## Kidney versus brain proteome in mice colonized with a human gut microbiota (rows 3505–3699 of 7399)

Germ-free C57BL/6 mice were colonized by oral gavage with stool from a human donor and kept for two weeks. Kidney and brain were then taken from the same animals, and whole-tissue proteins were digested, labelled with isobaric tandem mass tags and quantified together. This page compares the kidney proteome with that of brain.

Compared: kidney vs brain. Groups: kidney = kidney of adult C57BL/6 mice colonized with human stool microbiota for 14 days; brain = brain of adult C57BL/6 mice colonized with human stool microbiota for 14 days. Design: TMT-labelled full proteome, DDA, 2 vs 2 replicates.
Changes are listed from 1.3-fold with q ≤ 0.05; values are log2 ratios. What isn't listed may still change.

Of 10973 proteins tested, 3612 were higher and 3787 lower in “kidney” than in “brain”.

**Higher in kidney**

| gene name | accession | description | log2 ratio |
| --- | --- | --- | --- |
| Pex13 | Q9D0K1 | Peroxisomal membrane protein PEX13 | +0.9 |
| Dhrs1 | Q99L04 | Dehydrogenase/reductase SDR family member 1 | +0.9 |
| Serpinb5 | P70124 | Serpin B5 | +0.9 |
| Mpv17l2 | Q8VIK2 | Mpv17-like protein 2 | +0.9 |
| Adck2 | Q6NSR3 | Uncharacterized aarF domain-containing protein kinase 2 | +0.9 |
| Igfbp3 | P47878 | Insulin-like growth factor-binding protein 3 | +0.9 |
| Wls | Q6DID7 | Protein wntless homolog | +0.9 |
| Myzap | Q3UIJ9 | Myocardial zonula adherens protein | +0.9 |
| Rgl3 | Q3UYI5 | Ral guanine nucleotide dissociation stimulator-like 3 | +0.9 |
| Zfpl1 | Q9DB43 | Zinc finger protein-like 1 | +0.9 |
| Blvrb | Q923D2 | Flavin reductase (NADPH) | +0.9 |
| Gpd1 | P13707 | Glycerol-3-phosphate dehydrogenase [NAD(+)], cytoplasmic | +0.9 |
| Lars2 | Q8VDC0 | Probable leucine--tRNA ligase, mitochondrial | +0.9 |
| Shpk | Q9D5J6 | Sedoheptulokinase | +0.9 |
| Prrc1 | Q3UPH1 | Protein PRRC1 | +0.9 |
| Mtif3 | Q9CZD5 | Translation initiation factor IF-3, mitochondrial | +0.9 |
| Nemp1 | Q6ZQE4 | Nuclear envelope integral membrane protein 1 | +0.9 |
| Blvra | Q9CY64 | Biliverdin reductase A | +0.9 |
| Rpn1 | Q91YQ5 | Dolichyl-diphosphooligosaccharide--protein glycosyltransferase subunit 1 | +0.9 |
| Ttc32 | Q9DAC7 | Tetratricopeptide repeat protein 32 | +0.9 |
| Irak4 | Q8R4K2 | Interleukin-1 receptor-associated kinase 4 | +0.9 |
| D2hgdh | Q8CIM3 | D-2-hydroxyglutarate dehydrogenase, mitochondrial | +0.9 |
| Acsf3 | Q3URE1 | Malonate--CoA ligase ACSF3, mitochondrial | +0.9 |
| Necap2 | Q9D1J1 | Adaptin ear-binding coat-associated protein 2 | +0.9 |
| Endog | O08600 | Endonuclease G, mitochondrial | +0.9 |
| Romo1 | P60603 | Reactive oxygen species modulator 1 | +0.9 |
| Tmem106a | Q8VC04 | Transmembrane protein 106A | +0.9 |
| Cutc | Q9D8X1 | Copper homeostasis protein cutC homolog | +0.9 |
| Wasf2 | Q8BH43 | Actin-binding protein WASF2 | +0.9 |
| Gp5 | O08742 | Platelet glycoprotein V | +0.9 |
| Stard4 | Q99JV5 | StAR-related lipid transfer protein 4 | +0.9 |
| Pitrm1 | Q8K411 | Presequence protease, mitochondrial | +0.9 |
| Slc30a7 | Q9JKN1 | Zinc transporter 7 | +0.9 |
| Mbl1 | P39039 | Mannose-binding protein A | +0.9 |
| Timm50 | Q9D880 | Mitochondrial import inner membrane translocase subunit TIM50 | +0.9 |
| Abcb10 | Q9JI39 | ATP-binding cassette sub-family B member 10, mitochondrial | +0.9 |
| Atp7a | Q64430 | Copper-transporting ATPase 1 | +0.9 |
| Prxl2c | Q9D1A0 | Peroxiredoxin-like 2C | +0.9 |
| Tmem30b | Q8BHG3 | Cell cycle control protein 50B | +0.9 |
| Fbxl8 | Q8CIG9 | F-box/LRR-repeat protein 8 | +0.9 |
| Tie1 | Q06806 | Tyrosine-protein kinase receptor Tie-1 | +0.9 |
| Cgref1 | Q8R1U2 | Cell growth regulator with EF hand domain protein 1 | +0.9 |
| Coq10a | E9Q3H6 | Coenzyme Q10A | +0.9 |
| Esrrg | P62509 | Estrogen-related receptor gamma | +0.9 |
| Arrdc1 | Q99KN1 | Arrestin domain-containing protein 1 | +0.9 |
| Mrpl53 | Q9D1H8 | Large ribosomal subunit protein mL53 | +0.9 |
| Paqr9 | Q6TCG2 | Membrane progesterone receptor epsilon | +0.9 |
| Ada | P03958 | Adenosine deaminase | +0.9 |
| Copg1 | Q9QZE5 | Coatomer subunit gamma-1 | +0.9 |
| Mrps23 | Q8VE22 | Small ribosomal subunit protein mS23 | +0.9 |
| Lamp1 | P11438 | Lysosome-associated membrane glycoprotein 1 | +0.9 |
| Dram2 | Q9CR48 | DNA damage-regulated autophagy modulator protein 2 | +0.9 |
| Mrpl58 | Q8R035 | Large ribosomal subunit protein mL62 | +0.9 |
| Grn | P28798 | Progranulin | +0.9 |
| Selenop | P70274 | Selenoprotein P | +0.9 |
| Rnf128 | Q9D304 | E3 ubiquitin-protein ligase RNF128 | +0.9 |
| Prdx3 | P20108 | Thioredoxin-dependent peroxide reductase, mitochondrial | +0.9 |
| Hdac10 | Q6P3E7 | Polyamine deacetylase HDAC10 | +0.9 |
| Mrps22 | Q9CXW2 | Small ribosomal subunit protein mS22 | +0.9 |
| Rab3il1 | Q8VDV3 | Guanine nucleotide exchange factor for Rab-3A | +0.9 |
| Ggct | Q9D7X8 | Gamma-glutamylcyclotransferase | +0.9 |
| Gpx8 | Q9D7B7 | Probable glutathione peroxidase 8 | +0.9 |
| Srsf9 | Q9D0B0 | Serine/arginine-rich splicing factor 9 | +0.9 |
| Lbp | Q61805 | Lipopolysaccharide-binding protein | +0.9 |
| Ptcd1 | Q8C2E4 | Pentatricopeptide repeat-containing protein 1, mitochondrial | +0.9 |
| Esrp1 | Q3US41 | Epithelial splicing regulatory protein 1 | +0.9 |
| Atad2b | E9Q166 | ATPase family, AAA domain-containing 2B | +0.9 |
| Jtb | O88824 | Protein JTB | +0.9 |
| Myd88 | P22366 | Myeloid differentiation primary response protein MyD88 | +0.9 |
| Prdm15 | E9Q8T2 | PR domain zinc finger protein 15 | +0.9 |
| Aspa | Q8R3P0 | Aspartoacylase | +0.9 |
| Pgcka1 | Q99K99 | PDCD10 and GCKIII kinases-associated protein 1 | +0.9 |
| Fuom | Q8R2K1 | Fucose mutarotase | +0.9 |
| Coa3 | Q9D2R6 | Cytochrome c oxidase assembly factor 3 homolog, mitochondrial | +0.9 |
| Mfge8 | P21956 | Lactadherin | +0.9 |
| Wars2 | Q9CYK1 | Tryptophan--tRNA ligase, mitochondrial | +0.9 |
| Hps6 | Q8BLY7 | BLOC-2 complex member HPS6 | +0.9 |
| Trim21 | Q62191 | E3 ubiquitin-protein ligase TRIM21 | +0.9 |
| Tarbp1 | E9Q368 | tRNA (guanosine(18)-2'-O)-methyltransferase TARBP1 | +0.9 |
| Ndufaf6 | A2AIL4 | NADH dehydrogenase (ubiquinone) complex I, assembly factor 6 | +0.9 |
| Kmt5c | Q6Q783 | Histone-lysine N-methyltransferase KMT5C | +0.9 |
| Apcs | P12246 | Serum amyloid P-component | +0.9 |
| Cdr2 | P97817 | Cerebellar degeneration-related protein 2 | +0.9 |
| Acbd5 | Q5XG73 | Acyl-CoA-binding domain-containing protein 5 | +0.9 |
| Arfip1 | G5E8V9 | Arfaptin-1 | +0.9 |
| Apoc4 | Q61268 | Apolipoprotein C-IV | +0.9 |
| Btf3 | Q64152 | Transcription factor BTF3 | +0.9 |
| Brms1 | Q99N20 | Breast cancer metastasis-suppressor 1 homolog | +0.9 |
| Hook1 | Q8BIL5 | Protein Hook homolog 1 | +0.9 |
| Slc30a5 | Q8R4H9 | Proton-coupled zinc antiporter SLC30A5 | +0.9 |
| Casp9 | Q8C3Q9 | Caspase-9 | +0.9 |
| Ptpn13 | Q64512 | Tyrosine-protein phosphatase non-receptor type 13 | +0.9 |
| Coa8 | Q9CQW7 | Cytochrome c oxidase assembly factor 8 | +0.9 |
| Aspg | A0JNU3 | 60 kDa lysophospholipase | +0.9 |
| Itga2b | Q9QUM0 | Integrin alpha-IIb | +0.9 |
| Ehd1 | Q9WVK4 | EH domain-containing protein 1 | +0.9 |
| Ugt1a9 | Q62452 | UDP-glucuronosyltransferase 1A9 | +0.9 |

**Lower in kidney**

| symbol | accession | name | log2 ratio |
| --- | --- | --- | --- |
| Nts | Q9D3P9 | Neurotensin/neuromedin N | -1.3 |
| Csnk2a2 | O54833 | Casein kinase II subunit alpha' | -1.3 |
| Slc38a3 | Q9DCP2 | Sodium-coupled neutral amino acid transporter 3 | -1.3 |
| Ppp1r2 | Q9DCL8 | Protein phosphatase inhibitor 2 | -1.3 |
| Sanbr | Q68FF0 | SANT and BTB domain regulator of class switch recombination | -1.3 |
| Map2k7 | Q8CE90 | Dual specificity mitogen-activated protein kinase kinase 7 | -1.3 |
| Cfap36 | Q8C6E0 | Cilia- and flagella-associated protein 36 | -1.3 |
| Stk39 | Q9Z1W9 | STE20/SPS1-related proline-alanine-rich protein kinase | -1.3 |
| Atp6ap1 | Q9R1Q9 | V-type proton ATPase subunit S1 | -1.3 |
| Obi1 | Q8K2Y0 | ORC ubiquitin ligase 1 | -1.3 |
| Sipa1l1 | Q8C0T5 | Signal-induced proliferation-associated 1-like protein 1 | -1.3 |
| Kifbp | Q6ZPU9 | KIF-binding protein | -1.3 |
| Cyth1 | Q9QX11 | Cytohesin-1 | -1.3 |
| Khdrbs3 | Q9R226 | KH domain-containing, RNA-binding, signal transduction-associated protein 3 | -1.3 |
| 2410002F23Rik | Q3TE80 | RIKEN cDNA 2410002F23 gene | -1.3 |
| Rab39a | Q8BHD0 | Ras-related protein Rab-39A | -1.3 |
| Daglb | Q91WC9 | Diacylglycerol lipase-beta | -1.3 |
| Tcf4 | Q60722 | Transcription factor 4 | -1.3 |
| Ripor2 | Q80U16 | Rho family-interacting cell polarization regulator 2 | -1.3 |
| Dcc | P70211 | Netrin receptor DCC | -1.3 |
| Ppp1r16a | Q923M0 | Protein phosphatase 1 regulatory subunit 16A | -1.3 |
| Shh | Q62226 | Sonic hedgehog protein | -1.3 |
| Phlpp1 | Q8CHE4 | PH domain leucine-rich repeat-containing protein phosphatase 1 | -1.3 |
| Unc5d | Q8K1S2 | Netrin receptor UNC5D | -1.3 |
| Kazn | Q69ZS8 | Kazrin | -1.3 |
| Dlgap3 | Q6PFD5 | Disks large-associated protein 3 | -1.3 |
| Mb | P04247 | Myoglobin | -1.3 |
| Zyg11b | Q3UFS0 | Protein zyg-11 homolog B | -1.3 |
| Clasp1 | Q80TV8 | CLIP-associating protein 1 | -1.3 |
| Pde4d | Q01063 | 3',5'-cyclic-AMP phosphodiesterase 4D | -1.3 |
| Scn3a | A2ASI5 | Sodium channel protein type 3 subunit alpha | -1.2 |
| Ube2e3 | P52483 | Ubiquitin-conjugating enzyme E2 E3 | -1.2 |
| Nudcd3 | Q8R1N4 | NudC domain-containing protein 3 | -1.2 |
| Snx30 | Q8CE50 | Sorting nexin-30 | -1.2 |
| Cdc37 | Q61081 | Hsp90 co-chaperone Cdc37 | -1.2 |
| Ttpal | Q9D3D0 | Alpha-tocopherol transfer protein-like | -1.2 |
| Specc1 | Q5SXY1 | Cytospin-B | -1.2 |
| Tnc | Q80YX1 | Tenascin | -1.2 |
| Gnaq | P21279 | Guanine nucleotide-binding protein G(q) subunit alpha | -1.2 |
| Extl2 | Q9ES89 | Exostosin-like 2 | -1.2 |
| Bri3bp | Q8BXV2 | BRI3-binding protein | -1.2 |
| Sema4a | Q62178 | Semaphorin-4A | -1.2 |
| R3hdm2 | Q80TM6 | R3H domain-containing protein 2 | -1.2 |
| Tmem163 | Q8C996 | Transmembrane protein 163 | -1.2 |
| Nras | P08556 | GTPase NRas | -1.2 |
| Shroom1 | Q5SX79 | Protein Shroom1 | -1.2 |
| Itgb8 | Q0VBD0 | Integrin beta-8 | -1.2 |
| Csl | Q80X68 | Citrate synthase | -1.2 |
| Rab6a | P35279 | Ras-related protein Rab-6A | -1.2 |
| Napa | Q9DB05 | Alpha-soluble NSF attachment protein | -1.2 |
| B630019K06Rik | Q7TNS5 | RIKEN cDNA B630019K06 gene | -1.2 |
| Tpgs2 | Q66JT5 | Tubulin polyglutamylase complex subunit 2 | -1.2 |
| Grb2 | Q60631 | Growth factor receptor-bound protein 2 | -1.2 |
| Pycr2 | Q922Q4 | Pyrroline-5-carboxylate reductase 2 | -1.2 |
| Ednrb | P48302 | Endothelin receptor type B | -1.2 |
| Dscaml1 | Q4VA61 | Cell adhesion molecule DSCAML1 | -1.2 |
| Dab2ip | Q3UHC7 | Disabled homolog 2-interacting protein | -1.2 |
| Flot2 | Q60634 | Flotillin-2 | -1.2 |
| Ankrd13d | Q6PD24 | Ankyrin repeat domain-containing protein 13D | -1.2 |
| Galnt16 | Q9JJ61 | Polypeptide N-acetylgalactosaminyltransferase 16 | -1.2 |
| Gpr162 | Q3UN16 | Probable G-protein coupled receptor 162 | -1.2 |
| Chadl | E9Q7T7 | Chondroadherin-like protein | -1.2 |
| Mtmr1 | Q9Z2C4 | Phosphatidylinositol-3-phosphate phosphatase MTMR1 | -1.2 |
| Fat3 | Q8BNA6 | Protocadherin Fat 3 | -1.2 |
| Csnk1e | Q9JMK2 | Casein kinase I isoform epsilon | -1.2 |
| Tmem63b | Q3TWI9 | Mechanosensitive cation channel TMEM63B | -1.2 |
| Plxnb1 | Q8CJH3 | Plexin-B1 | -1.2 |
| Amd2 | D3Z6H8 | S-adenosylmethionine decarboxylase proenzyme 2 | -1.2 |
| Tsc22d1 | P62500 | TSC22 domain family protein 1 | -1.2 |
| Tenm2 | Q9WTS5 | Teneurin-2 | -1.2 |
| P2rx7 | Q9Z1M0 | P2X purinoceptor 7 | -1.2 |
| Mfsd4a | Q6PDC8 | Major facilitator superfamily domain-containing protein 4A | -1.2 |
| Inpp5j | P59644 | Phosphatidylinositol 4,5-bisphosphate 5-phosphatase A | -1.2 |
| Hycc2 | Q8C729 | Hyccin 2 | -1.2 |
| Ppp1cc | P63087 | Serine/threonine-protein phosphatase PP1-gamma catalytic subunit | -1.2 |
| Spast | Q9QYY8 | Spastin | -1.2 |
| Rap2c | Q8BU31 | Ras-related protein Rap-2c | -1.2 |
| Dip2a | Q8BWT5 | Disco-interacting protein 2 homolog A | -1.2 |
| Synm | Q70IV5 | Synemin | -1.2 |
| Wdr41 | Q3UDP0 | WD repeat-containing protein 41 | -1.2 |
| Map3k10 | Q66L42 | Mitogen-activated protein kinase kinase kinase 10 | -1.2 |
| Ccdc85a | Q5SP85 | Coiled-coil domain-containing protein 85A | -1.2 |
| Prkacb | P68181 | cAMP-dependent protein kinase catalytic subunit beta | -1.2 |
| Me2 | Q99KE1 | NAD-dependent malic enzyme, mitochondrial | -1.2 |
| Zcchc17 | Q9ESX4 | Zinc finger CCHC domain-containing protein 17 | -1.2 |
| Ogt | Q8CGY8 | UDP-N-acetylglucosamine--peptide N-acetylglucosaminyltransferase 110 kDa subunit | -1.2 |
| Raph1 | F2Z3U3 | Ras association (RalGDS/AF-6) and pleckstrin homology domains 1 | -1.2 |
| Tars3 | Q8BLY2 | Threonine--tRNA ligase 2, cytoplasmic | -1.2 |
| Sult4a1 | P63046 | Sulfotransferase 4A1 | -1.2 |
| Ckap5 | A2AGT5 | Cytoskeleton-associated protein 5 | -1.2 |
| Spred2 | Q924S7 | Sprouty-related, EVH1 domain-containing protein 2 | -1.2 |
| Lin7b | O88951 | Protein lin-7 homolog B | -1.2 |
| Moxd1 | Q9CXI3 | DBH-like monooxygenase protein 1 | -1.2 |
| Camlg | P49070 | Guided entry of tail-anchored proteins factor CAMLG | -1.2 |
| Rbl1 | Q64701 | Retinoblastoma-like protein 1 | -1.2 |
| Znf536 | Q8K083 | Zinc finger protein 536 | -1.2 |
| Slf1 | Q8R3P9 | SMC5-SMC6 complex localization factor protein 1 | -1.2 |
| Pfkl | P12382 | ATP-dependent 6-phosphofructokinase, liver type | -1.2 |